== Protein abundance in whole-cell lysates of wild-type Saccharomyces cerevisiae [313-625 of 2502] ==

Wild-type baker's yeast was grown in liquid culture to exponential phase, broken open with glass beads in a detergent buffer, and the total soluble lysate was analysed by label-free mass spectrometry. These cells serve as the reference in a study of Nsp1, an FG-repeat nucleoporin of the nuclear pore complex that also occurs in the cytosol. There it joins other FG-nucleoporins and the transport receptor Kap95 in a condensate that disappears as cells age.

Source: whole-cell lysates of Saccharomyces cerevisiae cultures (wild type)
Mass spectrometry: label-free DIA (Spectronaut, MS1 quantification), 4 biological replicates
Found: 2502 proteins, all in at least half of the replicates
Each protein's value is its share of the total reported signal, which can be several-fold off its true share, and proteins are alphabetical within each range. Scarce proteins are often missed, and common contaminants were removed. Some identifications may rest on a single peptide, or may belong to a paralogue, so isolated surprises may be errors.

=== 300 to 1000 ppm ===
Gene	Accession	Protein name
AAP1	P37898	Alanine/arginine aminopeptidase
ADE16	P54113	Bifunctional purine biosynthesis protein ADE16
ADE2	P21264	Phosphoribosylaminoimidazole carboxylase
ADH6	Q04894	NADP-dependent alcohol dehydrogenase 6
ADK1	P07170	Adenylate kinase
ADO1	P47143	Adenosine kinase
ALD4	P46367	Potassium-activated aldehyde dehydrogenase, mitochondrial
ALO1	P54783	D-arabinono-1,4-lactone oxidase
APA1	P16550	Protein APA1
APE2	P32454	Aminopeptidase 2, mitochondrial
ARB1	P40024	ABC transporter ATP-binding protein ARB1
ARD1	P07347	N-terminal acetyltransferase A complex catalytic subunit ARD1
ARG82	P07250	Inositol polyphosphate multikinase
ARO1	P08566	Pentafunctional AROM polypeptide
ARO2	P28777	Chorismate synthase ARO2
ARP8	Q12386	Actin-like protein ARP8
ARX1	Q03862	Probable metalloprotease ARX1
BGL2	P15703	Glucan 1,3-beta-glucosidase
CAB1	Q04430	Pantothenate kinase CAB1
CAR2	P07991	Ornithine aminotransferase
CCT4	P39078	T-complex protein 1 subunit delta
CCT6	P39079	T-complex protein 1 subunit zeta
CCT7	P42943	T-complex protein 1 subunit eta
CCT8	P47079	T-complex protein 1 subunit theta
CDC3	P32457	Cell division control protein 3
CDC33	P07260	Eukaryotic translation initiation factor 4E
CHC1	P22137	Clathrin heavy chain
CKA2	P19454	Casein kinase II subunit alpha'
COF1	Q03048	Cofilin
COP1	P53622	Coatomer subunit alpha
CPR1	P14832	Peptidyl-prolyl cis-trans isomerase
CRM1	P30822	Exportin-1
CYC8	P14922	General transcriptional corepressor CYC8
DJP1	P40564	DnaJ-like protein 1
DSL1	P53847	Protein transport protein DSL1
EDE1	P34216	EH domain-containing and endocytosis protein 1
EMI2	Q04409	Putative glucokinase-2
ERG11	P10614	Lanosterol 14-alpha demethylase CYP51
ERG6	P25087	Sterol 24-C-methyltransferase ERG6
ETR1	P38071	Enoyl-[acyl-carrier-protein] reductase, mitochondrial
FAA1	P30624	Long-chain-fatty-acid--CoA ligase 1
FAA4	P47912	Long-chain-fatty-acid--CoA ligase 4
FOL1	P53848	Folic acid synthesis protein FOL1
FPR3	P38911	Peptidyl-prolyl cis-trans isomerase
FRD1	P32614	Fumarate reductase 1
FUM1	P08417	Fumarate hydratase, mitochondrial
FUR1	P18562	Uracil phosphoribosyltransferase
GCN1	P33892	eIF-2-alpha kinase activator GCN1
GCN20	P43535	Protein GCN20
GDI1	P39958	Rab GDP-dissociation inhibitor
GFA1	P14742	Glutamine--fructose-6-phosphate aminotransferase [isomerizing]
GLC7	P32598	Serine/threonine-protein phosphatase PP1-2
GLR1	P41921	Glutathione reductase
GLY1	P37303	Low specificity L-threonine aldolase
GPD1	Q00055	Glycerol-3-phosphate dehydrogenase [NAD(+)] 1
GPP2	P40106	Glycerol-1-phosphate phosphohydrolase 2
GSF2	Q04697	Glucose-signaling factor 2
GUK1	P15454	Guanylate kinase
GVP36	P40531	Protein GVP36
HEM1	P09950	5-aminolevulinate synthase, mitochondrial
HOM3	P10869	Aspartokinase
HRP1	Q99383	Nuclear polyadenylated RNA-binding protein 4
HSP26	P15992	Heat shock protein 26
HXT3	P32466	Low-affinity glucose transporter HXT3
HYP2	P23301	Eukaryotic translation initiation factor 5A-1
IDH2	P28241	Isocitrate dehydrogenase [NAD] subunit 2, mitochondrial
IDP1	P21954	Isocitrate dehydrogenase [NADP], mitochondrial
IXR1	P33417	Intrastrand cross-link recognition protein
KES1	P35844	Oxysterol-binding protein homolog 4
LAT1	P12695	Dihydrolipoyllysine-residue acetyltransferase component of pyruvate dehydrogenase complex, mitochondrial
LEU4	P06208	2-isopropylmalate synthase
LYS12	P40495	Homoisocitrate dehydrogenase, mitochondrial
MAP1	Q01662	Methionine aminopeptidase 1
MIR1	P23641	Mitochondrial phosphate carrier protein
MMF1	P40185	Protein MMF1, mitochondrial
MRH1	Q12117	Protein MRH1
MVD1	P32377	Diphosphomevalonate decarboxylase
NCL1	P38205	Multisite-specific tRNA:(cytosine-C(5))-methyltransferase
NCP1	P16603	NADPH--cytochrome P450 reductase
NGL2	Q03264	RNA exonuclease NGL2
NNR1	P40165	NAD(P)H-hydrate epimerase
NOP1	P15646	rRNA 2'-O-methyltransferase fibrillarin
NOP7	P53261	Pescadillo homolog
NPL3	Q01560	Serine/arginine (SR)-type shuttling mRNA binding protein NPL3
NUP1	P20676	Nucleoporin NUP1
NUP2	P32499	Nucleoporin NUP2
OMS1	Q06668	Methyltransferase OMS1, mitochondrial
OST1	P41543	Dolichyl-diphosphooligosaccharide--protein glycosyltransferase subunit 1
PDR5	P33302	Pleiotropic ABC efflux transporter of multiple drugs
PHO88	P38264	SRP-independent targeting protein 3
PRE6	P40303	Proteasome subunit alpha type-4
PRO3	P32263	Pyrroline-5-carboxylate reductase
PRS1	P32895	Ribose-phosphate pyrophosphokinase 1
PRS3	P38689	Ribose-phosphate pyrophosphokinase 3
PRX1	P34227	Peroxiredoxin PRX1, mitochondrial
PSP2	P50109	Protein PSP2
PYC2	P32327	Pyruvate carboxylase 2
RAS2	P01120	Ras-like protein 2
RHO1	P06780	GTP-binding protein RHO1
RLI1	Q03195	Translation initiation factor RLI1
RNA1	P11745	Ran GTPase-activating protein 1
RPA135	P22138	DNA-directed RNA polymerase I subunit RPA135
RPA190	P10964	DNA-directed RNA polymerase I subunit RPA190
RPB7	P34087	DNA-directed RNA polymerase II subunit RPB7
RPL24B	P24000	Large ribosomal subunit protein eL24B
RPN2	P32565	26S proteasome regulatory subunit RPN2
RPN5	Q12250	26S proteasome regulatory subunit RPN5
RPN6	Q12377	26S proteasome regulatory subunit RPN6
RPN7	Q06103	26S proteasome regulatory subunit RPN7
RPP1A	P05318	Large ribosomal subunit protein P1A
RPP2B	P02400	Large ribosomal subunit protein P2B
RPS23A/RPS23B	P0CX29	Small ribosomal subunit protein uS12A
RPS29A	P41057	Small ribosomal subunit protein uS14A
RPS7A	P26786	Small ribosomal subunit protein eS7A
RPT1	P33299	26S proteasome regulatory subunit 7 homolog
RRP5	Q05022	rRNA biogenesis protein RRP5
RSP5	P39940	E3 ubiquitin-protein ligase RSP5
RVB1	Q03940	RuvB-like protein 1
RVB2	Q12464	RuvB-like protein 2
SAC1	P32368	Phosphatidylinositol-3-phosphatase SAC1
SAM2	P19358	S-adenosylmethionine synthase 2
SDA1	P53313	Protein SDA1
SEC21	P32074	Coatomer subunit gamma
SEC23	P15303	Protein transport protein SEC23
SEC26	P41810	Coatomer subunit beta
SEC27	P41811	Coatomer subunit beta'
SEC31	P38968	Protein transport protein SEC31
SEC4	P07560	Ras-related protein SEC4
SEC63	P14906	Protein translocation protein SEC63
SER1	P33330	Phosphoserine aminotransferase
SOD1	P00445	Superoxide dismutase [Cu-Zn]
SOL3	P38858	6-phosphogluconolactonase 3
SPF1	P39986	Endoplasmic reticulum transmembrane helix translocase
SPT6	P23615	Transcription elongation factor SPT6
SRO9	P25567	RNA-binding protein SRO9
SRP1	Q02821	Importin subunit alpha
SRV2	P17555	Adenylyl cyclase-associated protein
SSH1	P38353	Sec sixty-one protein homolog
STE24	P47154	CAAX prenyl protease 1
STT4	P37297	Phosphatidylinositol 4-kinase STT4
SUI2	P20459	Eukaryotic translation initiation factor 2 subunit alpha
SUI3	P09064	Eukaryotic translation initiation factor 2 subunit beta
SUP35	P05453	Eukaryotic peptide chain release factor GTP-binding subunit
SWP1	Q02795	Dolichyl-diphosphooligosaccharide--protein glycosyltransferase subunit SWP1
TCP1	P12612	T-complex protein 1 subunit alpha
TIM50	Q02776	Mitochondrial import inner membrane translocase subunit TIM50
TOM70	P07213	Mitochondrial import receptor subunit TOM70
TRP2	P00899	Anthranilate synthase component 1
TUB1	P09733	Tubulin alpha-1 chain
TUF1	P02992	Elongation factor Tu, mitochondrial
UBC4	P15731	Ubiquitin-conjugating enzyme E2 4
URA7	P28274	CTP synthase 1
VTC2	P43585	Vacuolar transporter chaperone complex subunit 2
WRS1	Q12109	Tryptophan--tRNA ligase, cytoplasmic
YDJ1	P25491	Mitochondrial protein import protein MAS5
YNL247W	P53852	Cysteine--tRNA ligase
YNR021W	P53723	UPF0674 endoplasmic reticulum membrane protein YNR021W
YPT1	P01123	GTP-binding protein YPT1

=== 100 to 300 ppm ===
Gene name	Protein id	Protein
ACL4	Q03771	Assembly chaperone of RPL4
ADE1	P27616	Phosphoribosylaminoimidazole-succinocarboxamide synthase
AHA1	Q12449	Hsp90 co-chaperone AHA1
AIM9	P40053	Altered inheritance of mitochondria protein 9, mitochondrial
ALG11	P53954	GDP-Man:Man(3)GlcNAc(2)-PP-Dol alpha-1,2-mannosyltransferase
APT1	P49435	Adenine phosphoribosyltransferase 1
ARA1	P38115	D-arabinose dehydrogenase [NAD(P)+] heavy chain
ARO4	P32449	Phospho-2-dehydro-3-deoxyheptonate aldolase, tyrosine-inhibited
ARP3	P47117	Actin-related protein 3
ASN2	P49090	Asparagine synthetase [glutamine-hydrolyzing] 2
ASP1	P38986	L-asparaginase 1
BCY1	P07278	cAMP-dependent protein kinase regulatory subunit
CCR4	P31384	CCR4-Not complex 3'-5'-exoribonuclease subunit Ccr4
CCT2	P39076	T-complex protein 1 subunit beta
CDC37	P06101	Hsp90 co-chaperone Cdc37
CDC39	P25655	General negative regulator of transcription subunit 1
COR1	P07256	Cytochrome b-c1 complex subunit 1, mitochondrial
CPA2	P03965	Carbamoyl phosphate synthase arginine-specific large chain
DHH1	P39517	ATP-dependent RNA helicase DHH1
DLD3	P39976	D-2-hydroxyglutarate--pyruvate transhydrogenase DLD3
DPH5	P32469	Diphthine methyl ester synthase
EHT1	P38295	Medium-chain fatty acid ethyl ester synthase/esterase 2
ELO3	P40319	Fatty acid elongase 3
EMC1	P25574	ER membrane protein complex subunit 1
EMP47	P43555	Protein EMP47
ENP1	P38333	Essential nuclear protein 1
ERG1	P32476	Squalene epoxidase ERG1
ERG9	P29704	Squalene synthase ERG9
ETT1	Q08421	Enhancer of translation termination 1
FPR1	P20081	FK506-binding protein 1
GCD6	P32501	Translation initiation factor eIF2B subunit epsilon
GCV1	P48015	Aminomethyltransferase, mitochondrial
GDA1	P32621	Guanosine-diphosphatase
GGA2	P38817	ADP-ribosylation factor-binding protein GGA2
GLK1	P17709	Glucokinase-1
GTB1	Q04924	Glucosidase 2 subunit beta
HEM2	P05373	Delta-aminolevulinic acid dehydratase
HIS7	P33734	Imidazole glycerol phosphate synthase hisHF
HRI1	Q05905	Protein HRI1
HTS1	P07263	Histidine--tRNA ligase, mitochondrial
IDH1	P28834	Isocitrate dehydrogenase [NAD] subunit 1, mitochondrial
IDI1	P15496	Isopentenyl-diphosphate delta-isomerase
IKI3	Q06706	Elongator complex protein 1
ILV1	P00927	Threonine dehydratase, mitochondrial
KGD1	P20967	2-oxoglutarate dehydrogenase, mitochondrial
KRE2	P27809	Glycolipid 2-alpha-mannosyltransferase
KTR1	P27810	Alpha-1,2 mannosyltransferase KTR1
LEO1	P38439	RNA polymerase-associated protein LEO1
LIA1	P47120	Deoxyhypusine hydroxylase
LSB3	P43603	LAS seventeen-binding protein 3
LSC1	P53598	Succinate--CoA ligase [ADP-forming] subunit alpha, mitochondrial
LYS21	Q12122	Homocitrate synthase, mitochondrial
MAM33	P40513	Mitochondrial acidic protein MAM33
MBF1	O14467	Multiprotein-bridging factor 1
MCK1	P21965	Protein kinase MCK1
MDH1	P17505	Malate dehydrogenase, mitochondrial
MDH3	P32419	Malate dehydrogenase, peroxisomal
MTC1	P47018	Maintenance of telomere capping protein 1
MTR4	P47047	ATP-dependent RNA helicase DOB1
NAP1	P25293	Nucleosome assembly protein
NOP12	Q08208	Nucleolar protein 12
NOP2	P40991	25S rRNA (cytosine(2870)-C(5))-methyltransferase
NOP4	P37838	Nucleolar protein 4
NPR1	P22211	Nitrogen permease reactivator protein
NPT1	P39683	Nicotinate phosphoribosyltransferase
NSA2	P40078	Ribosome biogenesis protein NSA2
NUP188	P52593	Nucleoporin NUP188
OM45	P16547	Mitochondrial outer membrane protein OM45
PAT1	P25644	Deadenylation-dependent mRNA-decapping factor PAT1
PBA1	Q05778	Proteasome chaperone 1
PCM1	P38628	Phosphoacetylglucosamine mutase
PDB1	P32473	Pyruvate dehydrogenase E1 component subunit beta, mitochondrial
PDR16	P53860	Phosphatidylinositol transfer protein PDR16
PEP4	P07267	Saccharopepsin
PET10	P36139	Protein PET10
PGM1	P33401	Phosphoglucomutase 1
PHB1	P40961	Prohibitin-1
PIM1	P36775	Lon protease homolog, mitochondrial
PMI40	P29952	Mannose-6-phosphate isomerase
PRC1	P00729	Carboxypeptidase Y
PRE1	P22141	Proteasome subunit beta type-4
PRE9	P23638	Proteasome subunit alpha type-3
PRP43	P53131	Pre-mRNA-splicing factor ATP-dependent RNA helicase PRP43
PST2	Q12335	Protoplast secreted protein 2
PTC2	P39966	Protein phosphatase 2C homolog 2
PUP2	P32379	Proteasome subunit alpha type-5
QRI1	P43123	UDP-N-acetylglucosamine pyrophosphorylase
RAD23	P32628	UV excision repair protein RAD23
RBD2	Q12270	Rhomboid-type serine protease 2
RET2	P43621	Coatomer subunit delta
RIB2	Q12362	Bifunctional protein RIB2
RIB4	P50861	6,7-dimethyl-8-ribityllumazine synthase
RLP24	Q07915	Ribosome biogenesis protein RLP24
RLP7	P40693	Ribosome biogenesis protein RLP7
RPA43	P46669	DNA-directed RNA polymerase I subunit RPA43
RPB2	P08518	DNA-directed RNA polymerase II subunit RPB2
RPF2	P36160	Ribosome biogenesis protein RPF2
RPL37A	P49166	Large ribosomal subunit protein eL37A
RPN10	P38886	26S proteasome regulatory subunit RPN10
RPN3	P40016	26S proteasome regulatory subunit RPN3
RPN9	Q04062	26S proteasome regulatory subunit RPN9
RPO21	P04050	DNA-directed RNA polymerase II subunit RPB1
RPP1B	P10622	Large ribosomal subunit protein P1B
RPT3	P33298	26S proteasome regulatory subunit 6B homolog
RPT4	P53549	26S proteasome subunit RPT4
RPT5	P33297	26S proteasome regulatory subunit 6A
RPT6	Q01939	26S proteasome regulatory subunit 8 homolog
RRB1	Q04225	Ribosome assembly protein RRB1
RVS167	P39743	Reduced viability upon starvation protein 167
SAR1	P20606	Small COPII coat GTPase SAR1
SCD6	P45978	Protein SCD6
SDO1	Q07953	Ribosome maturation protein SDO1
SEC24	P40482	Protein transport protein SEC24
SEH1	P53011	Nucleoporin SEH1
SFT2	P38166	Protein transport protein SFT2
SLG1	P54867	Protein SLG1
SPT5	P27692	Transcription elongation factor SPT5
SRP54	P20424	Signal recognition particle subunit SRP54
SRP72	P38688	Signal recognition particle subunit SRP72
SSO2	P39926	Protein SSO2
STO1	P34160	Nuclear cap-binding protein complex subunit 1
STT3	P39007	Dolichyl-diphosphooligosaccharide--protein glycosyltransferase subunit STT3
TIF11	P38912	Eukaryotic translation initiation factor 1A
TIF35	Q04067	Eukaryotic translation initiation factor 3 subunit G
TIF4632	P39936	Eukaryotic initiation factor 4F subunit p130
TMA108	P40462	Protein TMA108
TPD3	P31383	Protein phosphatase PP2A regulatory subunit A
TPS2	P31688	Trehalose-phosphatase
TRR1	P29509	Thioredoxin reductase 1
TRX2	P22803	Thioredoxin-2
TUP1	P16649	General transcriptional corepressor TUP1
TVP18	Q04767	Golgi apparatus membrane protein TVP18
UBC13	P52490	Ubiquitin-conjugating enzyme E2 13
URA4	P20051	Dihydroorotase
UTP22	P53254	U3 small nucleolar RNA-associated protein 22
VMA6	P32366	V-type proton ATPase subunit d
VPS68	Q12016	Vacuolar protein sorting-associated protein 68
WBP1	P33767	Dolichyl-diphosphooligosaccharide--protein glycosyltransferase subunit WBP1
XRN1	P22147	5'-3' exoribonuclease 1
YBT1	P32386	ATP-dependent bile acid permease
YCP4	P25349	Flavoprotein-like protein YCP4
YER156C	P40093	MYG1 protein YER156C
YGR054W	P53235	Eukaryotic translation initiation factor 2A
YJL055W	P47044	LOG family protein YJL055W
YKR018C	P36114	IML2-like protein YKR018C
YLR179C	Q06252	Uncharacterized protein YLR179C
YOL098C	Q12496	Uncharacterized protein YOL098C
YPK1	P12688	Serine/threonine-protein kinase YPK1
YPL225W	Q08971	Protein PBDC1 homolog
YPR148C	Q06523	Uncharacterized protein YPR148C
YPT31	P38555	GTP-binding protein YPT31/YPT8
YRA1	Q12159	RNA annealing protein YRA1
YRB1	P41920	Ran-specific GTPase-activating protein 1
ZRC1	P20107	Vacuolar zinc transporter ZRC1
ZWF1	P11412	Glucose-6-phosphate 1-dehydrogenase